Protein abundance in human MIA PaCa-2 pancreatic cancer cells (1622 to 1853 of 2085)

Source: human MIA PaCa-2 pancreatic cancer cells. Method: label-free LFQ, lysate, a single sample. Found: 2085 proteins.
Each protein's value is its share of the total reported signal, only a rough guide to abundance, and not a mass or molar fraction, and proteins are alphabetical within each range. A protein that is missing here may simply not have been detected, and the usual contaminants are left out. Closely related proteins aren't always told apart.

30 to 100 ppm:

| symbol | description |
| --- | --- |
| COPS7B | COP9 signalosome complex subunit 7b |
| DDX27 | Probable ATP-dependent RNA helicase DDX27 |
| KRAS | GTPase KRas |
| RIOX2 | Ribosomal oxygenase 2 |
| SF3A2 | Splicing factor 3A subunit 2 |
| TATDN1 | Deoxyribonuclease TATDN1 |
| TK1 | Thymidine kinase, cytosolic |

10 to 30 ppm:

| gene name | protein name |
| --- | --- |
| AASDHPPT | L-aminoadipate-semialdehyde dehydrogenase-phosphopantetheinyl transferase |
| ABCF2 | ATP-binding cassette sub-family F member 2 |
| ABI1 | Abl interactor 1 |
| ACACA/ACACB | Acetyl-CoA carboxylase 1 |
| ACBD3 | Golgi resident protein GCP60 |
| ACYP1 | Acylphosphatase-1 |
| ADAR | Double-stranded RNA-specific adenosine deaminase |
| ADD1/ADD2 | Alpha-adducin |
| ADISSP | Adipose-secreted signaling protein |
| AGFG1 | Arf-GAP domain and FG repeat-containing protein 1 |
| AGPS | Alkyldihydroxyacetonephosphate synthase, peroxisomal |
| ALDOC | Fructose-bisphosphate aldolase C |
| AP2A2 | AP-2 complex subunit alpha-2 |
| AP3B1/AP3B2 | AP-3 complex subunit beta-1 |
| AP3M1 | AP-3 complex subunit mu-1 |
| APBB1IP | Amyloid beta A4 precursor protein-binding family B member 1-interacting protein |
| APLP2 | Amyloid beta precursor like protein 2 |
| ARFGAP2 | ADP-ribosylation factor GTPase-activating protein 2 |
| ARGLU1 | Arginine and glutamate-rich protein 1 |
| ARL2 | ADP-ribosylation factor-like protein 2 |
| ARL3 | ADP-ribosylation factor-like protein 3 |
| ASPH | Aspartyl/asparaginyl beta-hydroxylase |
| ATL3 | Atlastin-3 |
| ATP1B1 | Sodium/potassium-transporting ATPase subunit beta-1 |
| ATP6V0D1 | V-type proton ATPase subunit d 1 |
| ATXN2 | Ataxin-2 |
| BRK1 | Protein BRICK1 |
| CCAR1 | Cell division cycle and apoptosis regulator protein 1 |
| CD2BP2 | CD2 antigen cytoplasmic tail-binding protein 2 |
| CHMP2A | Charged multivesicular body protein 2a |
| CIAO2B | Cytosolic iron-sulfur assembly component 2B |
| CLIP1 | CAP-Gly domain-containing linker protein 1 |
| CLPX | ATP-dependent clpX-like chaperone, mitochondrial |
| CMSS1 | Protein CMSS1 |
| COA4 | Cytochrome c oxidase assembly factor 4 homolog, mitochondrial |
| COASY | Bifunctional coenzyme A synthase |
| CPOX | Oxygen-dependent coproporphyrinogen-III oxidase, mitochondrial |
| CSTF1 | Cleavage stimulation factor subunit 1 |
| CUL5 | Cullin-5 |
| CYCS | Cytochrome c |
| CZIB | CXXC motif containing zinc binding protein |
| DCUN1D1 | DCN1-like protein 1 |
| DCUN1D5/DCUN1D4 | DCN1-like protein 5 |
| DDAH2 | Putative hydrolase DDAH2 |
| DDX54 | ATP-dependent RNA helicase DDX54 |
| DFFA | DNA fragmentation factor subunit alpha |
| DIABLO | Diablo IAP-binding mitochondrial protein |
| DNAJC10 | DnaJ homolog subfamily C member 10 |
| DNTTIP2 | Deoxynucleotidyltransferase terminal-interacting protein 2 |
| ELAC2 | Zinc phosphodiesterase ELAC protein 2 |
| ELP1 | Elongator complex protein 1 |
| EMC2 | ER membrane protein complex subunit 2 |
| ENO2 | Gamma-enolase |
| ENY2 | Transcription and mRNA export factor ENY2 |
| EPCAM | Epithelial cell adhesion molecule |
| ESYT2 | Extended synaptotagmin-2 |
| EXOSC5 | Exosome complex component RRP46 |
| EXOSC9 | Exosome complex component RRP45 |
| FAF2 | FAS-associated factor 2 |
| FAM107B | Protein FAM107B |
| FAM114A1 | Protein NOXP20 |
| FAM3C | Protein FAM3C |
| FIS1 | Mitochondrial fission 1 protein |
| FKBP10 | Peptidyl-prolyl cis-trans isomerase FKBP10 |
| FLOT2 | Flotillin-2 |
| FXR2 | RNA-binding protein FXR2 |
| GATAD2A | Transcriptional repressor p66-alpha |
| GGH | Gamma-glutamyl hydrolase |
| GNAI3 | Guanine nucleotide-binding protein G(i) subunit alpha-3 |
| GSTM3 | Glutathione S-transferase Mu 3 |
| GTF2F2 | General transcription factor IIF subunit 2 |
| GYG1 | Glycogenin-1 |
| H1-10 | Histone H1.10 |
| HBS1L | HBS1-like protein |
| HEBP2 | Heme-binding protein 2 |
| HMGCL | Hydroxymethylglutaryl-CoA lyase, mitochondrial |
| HMGN5 | High mobility group nucleosome-binding domain-containing protein 5 |
| HMOX2 | Heme oxygenase 2 |
| HNRNPLL | Heterogeneous nuclear ribonucleoprotein L-like |
| HPDL | 4-hydroxyphenylpyruvate dioxygenase-like protein |
| IAH1 | Isoamyl acetate-hydrolyzing esterase 1 homolog |
| IDE | Insulin-degrading enzyme |
| IFI16/PYHIN1 | Gamma-interferon-inducible protein 16 |
| IGFBP3 | Insulin-like growth factor-binding protein 3 |
| IKBIP | Inhibitor of nuclear factor kappa-B kinase-interacting protein |
| IL1A | Interleukin-1 alpha |
| ILKAP | Integrin-linked kinase-associated serine/threonine phosphatase 2C |
| ISOC1 | Isochorismatase domain-containing protein 1 |
| ITPK1 | Inositol-tetrakisphosphate 1-kinase |
| LAMB3 | Laminin subunit beta-3 |
| LIMS1/LIMS3 | LIM and senescent cell antigen-like-containing domain protein 1 |
| LUZP1 | Leucine zipper protein 1 |
| LYPLA2 | Acyl-protein thioesterase 2 |
| LZTFL1 | Leucine zipper transcription factor-like protein 1 |
| MAD2L1 | Mitotic spindle assembly checkpoint protein MAD2A |
| MEAK7 | MTOR-associated protein MEAK7 |
| MEMO1 | Protein MEMO1 |
| MOB4 | MOB-like protein phocein |
| MPRIP | Myosin phosphatase Rho-interacting protein |
| MRPL38 | Large ribosomal subunit protein mL38 |
| MRPL49 | Large ribosomal subunit protein mL49 |
| MRPS15 | Small ribosomal subunit protein uS15m |
| MRPS18B | Small ribosomal subunit protein mS40 |
| MRPS2 | Small ribosomal subunit protein uS2m |
| MRPS35 | Small ribosomal subunit protein mS35 |
| MTDH | Protein LYRIC |
| MYADM | Myeloid-associated differentiation marker |
| NCOA5 | Nuclear receptor coactivator 5 |
| NDC80 | Kinetochore protein NDC80 homolog |
| NDRG1 | Protein NDRG1 |
| NDUFA10 | NADH dehydrogenase [ubiquinone] 1 alpha subcomplex subunit 10, mitochondrial |
| NDUFAF3 | NADH dehydrogenase [ubiquinone] 1 alpha subcomplex assembly factor 3 |
| NDUFB4 | NADH dehydrogenase [ubiquinone] 1 beta subcomplex subunit 4 |
| NDUFS6 | NADH dehydrogenase [ubiquinone] iron-sulfur protein 6, mitochondrial |
| NELFB | Negative elongation factor B |
| NFKB1 | Nuclear factor NF-kappa-B p105 subunit |
| NIBAN1 | Protein Niban 1 |
| NIFK | MKI67 FHA domain-interacting nucleolar phosphoprotein |
| NOMO2/NOMO3 | BOS complex subunit NOMO2 |
| NT5DC1 | 5'-nucleotidase domain-containing protein 1 |
| NUBP2 | Cytosolic Fe-S cluster assembly factor NUBP2 |
| NUDCD3 | NudC domain-containing protein 3 |
| NUMB | Protein numb homolog |
| NUP107 | Nuclear pore complex protein Nup107 |
| NUP160 | Nuclear pore complex protein Nup160 |
| NUP214 | Nuclear pore complex protein Nup214 |
| NUP35 | Nucleoporin NUP35 |
| NUP62 | Nuclear pore glycoprotein p62 |
| NUP85 | Nuclear pore complex protein Nup85 |
| NUP88 | Nuclear pore complex protein Nup88 |
| OGFR | Opioid growth factor receptor |
| OGT | UDP-N-acetylglucosamine--peptide N-acetylglucosaminyltransferase 110 kDa subunit |
| PBDC1 | Protein PBDC1 |
| PDS5A/PDS5B | Sister chromatid cohesion protein PDS5 homolog A |
| PGP | Glycerol-3-phosphate phosphatase |
| PGRMC1 | Membrane-associated progesterone receptor component 1 |
| PHF6 | PHD finger protein 6 |
| PKP2 | Plakophilin-2 |
| PM20D2 | Xaa-Arg dipeptidase |
| PNPO | Pyridoxine-5'-phosphate oxidase |
| POFUT1 | GDP-fucose protein O-fucosyltransferase 1 |
| POGLUT3 | Protein O-glucosyltransferase 3 |
| POLD2 | DNA polymerase delta subunit 2 |
| POLDIP2 | Polymerase delta-interacting protein 2 |
| POLR1C | DNA-directed RNA polymerases I and III subunit RPAC1 |
| POLR2B | DNA-directed RNA polymerase II subunit RPB2 |
| PPP1R2/PPP1R2B | Protein phosphatase inhibitor 2 |
| PPP2R5C/PPP2R5B | Serine/threonine-protein phosphatase 2A 56 kDa regulatory subunit gamma isoform |
| PPP4C | Serine/threonine-protein phosphatase 4 catalytic subunit |
| PPP6R3 | Serine/threonine-protein phosphatase 6 regulatory subunit 3 |
| PPT1 | Palmitoyl-protein thioesterase 1 |
| PRP4K | Serine/threonine-protein kinase PRP4 homolog |
| PSMB8 | Proteasome subunit beta type-8 |
| PSME3IP1 | PSME3-interacting protein |
| PTPN23 | Tyrosine-protein phosphatase non-receptor type 23 |
| PUM1 | Pumilio homolog 1 |
| PYCR1 | Pyrroline-5-carboxylate reductase 1, mitochondrial |
| PYM1 | Partner of Y14 and mago |
| QTRT2 | Queuine tRNA-ribosyltransferase accessory subunit 2 |
| RAB5A | Ras-related protein Rab-5A |
| RAB8A/RAB3B/RAB3C | Ras-related protein Rab-8A |
| RANBP3 | Ran-binding protein 3 |
| RBM10/RBM5 | RNA-binding protein 10 |
| RBM26 | RNA-binding protein 26 |
| RFC3 | Replication factor C subunit 3 |
| RPE/RPEL1 | Ribulose-phosphate 3-epimerase |
| RPS6KA3/RPS6KA6/MASTL/… | Ribosomal protein S6 kinase alpha-3 |
| RRAS2 | Ras-related protein R-Ras2 |
| RRM2 | Ribonucleoside-diphosphate reductase subunit M2 |
| RRP15 | RRP15-like protein |
| RRP1B | Ribosomal RNA processing protein 1 homolog B |
| RTF1 | RNA polymerase-associated protein RTF1 homolog |
| RTN3 | Reticulon-3 |
| SAFB2 | Scaffold attachment factor B2 |
| SAMM50 | Sorting and assembly machinery component 50 homolog |
| SEC23IP | SEC23-interacting protein |
| SEC61A1/SEC61A2 | Protein transport protein Sec61 subunit alpha isoform 1 |
| SEPTIN8 | Septin-8 |
| SERPINF1 | Pigment epithelium-derived factor |
| SHC1 | SHC-transforming protein 1 |
| SLC25A10 | Mitochondrial dicarboxylate carrier |
| SLC25A22/SLC25A18 | Mitochondrial glutamate carrier 1 |
| SNX5 | Sorting nexin-5 |
| SP100/SP140L | Nuclear autoantigen Sp-100 |
| SPAG7 | Sperm-associated antigen 7 |
| SPTLC1 | Serine palmitoyltransferase 1 |
| SRP19 | Signal recognition particle 19 kDa protein |
| SRSF11 | Serine/arginine-rich splicing factor 11 |
| STK26 | Serine/threonine-protein kinase 26 |
| TACC3 | Transforming acidic coiled-coil-containing protein 3 |
| TBC1D2 | TBC1 domain family member 2A |
| TBL3 | Transducin beta-like protein 3 |
| THOC6 | THO complex subunit 6 |
| THUMPD1 | THUMP domain-containing protein 1 |
| TIMM8B | Mitochondrial import inner membrane translocase subunit Tim8 B |
| TIMP2 | Metalloproteinase inhibitor 2 |
| TIPRL | TIP41-like protein |
| TMEM43 | Transmembrane protein 43 |
| TNFAIP2 | Tumor necrosis factor alpha-induced protein 2 |
| TP53BP1 | TP53-binding protein 1 |
| TPP1 | Tripeptidyl-peptidase 1 |
| TRIP10 | Cdc42-interacting protein 4 |
| TRMT6 | tRNA (adenine(58)-N(1))-methyltransferase non-catalytic subunit TRM6 |
| U2SURP | U2 snRNP-associated SURP motif-containing protein |
| UBA5 | Ubiquitin-like modifier-activating enzyme 5 |
| UBE2E1/UBE2E3 | Ubiquitin-conjugating enzyme E2 E1 |
| UBFD1 | Ubiquitin domain-containing protein UBFD1 |
| UBL5 | Ubiquitin-like protein 5 |
| UBTF | Nucleolar transcription factor 1 |
| UQCR10 | Cytochrome b-c1 complex subunit 9 |
| USP15 | Ubiquitin carboxyl-terminal hydrolase 15 |
| USP39 | Ubiquitin carboxyl-terminal hydrolase 39 |
| USP9X/USP9Y | Ubiquitin carboxyl-terminal hydrolase 9X |
| VAPA | Vesicle-associated membrane protein-associated protein A |
| WASF2/WASF3 | Actin-binding protein WASF2 |
| WDR18 | WD repeat-containing protein 18 |
| WDR36 | WD repeat-containing protein 36 |
| WDR5 | WD repeat-containing protein 5 |
| WDR75 | WD repeat-containing protein 75 |
| XPO7/RANBP17 | Exportin-7 |
| YKT6 | Synaptobrevin homolog YKT6 |
| YTHDF2 | YTH domain-containing family protein 2 |
| ZC3H15 | Zinc finger CCCH domain-containing protein 15 |
| ZFR | Zinc finger RNA-binding protein |
| ZPR1 | Zinc finger protein ZPR1 |